non-specific serine/threonine protein kinase (Tc00.1047053509607.70), Trypanosoma cruzi

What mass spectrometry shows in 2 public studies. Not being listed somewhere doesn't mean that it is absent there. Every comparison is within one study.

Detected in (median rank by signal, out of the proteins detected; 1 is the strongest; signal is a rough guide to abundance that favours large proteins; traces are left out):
• cultured cells; #480 of 1900 (1 study)
• trypomastigotes; #680 of 3400 (1 study)
• epimastigotes; #1100 of 7500 (1 study)
• amastigotes; #1200 of 4700 (1 study)
• cultured cells; #890 of 1900 (1 study)